## Cryptococcus neoformans RPS0 (Small ribosomal subunit protein uS2) [J9VYP1]

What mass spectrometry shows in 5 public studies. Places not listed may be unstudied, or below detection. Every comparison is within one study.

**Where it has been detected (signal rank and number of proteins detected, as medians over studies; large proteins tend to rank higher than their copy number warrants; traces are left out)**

- cultured cells — #52 of 2700 (3 studies, 48 to 80)
- macrophages (Mus musculus with Cryptococcus neoformans) — #770 of 6400 (1 study)
- macrophages (Mus musculus with Cryptococcus neoformans with Klebsiella pneumoniae) — #2400 of 5800 (1 study)

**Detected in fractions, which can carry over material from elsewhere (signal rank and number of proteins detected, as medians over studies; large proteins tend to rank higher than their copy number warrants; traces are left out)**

- cultured cells, cytoplasm — #110 of 820 (1 study)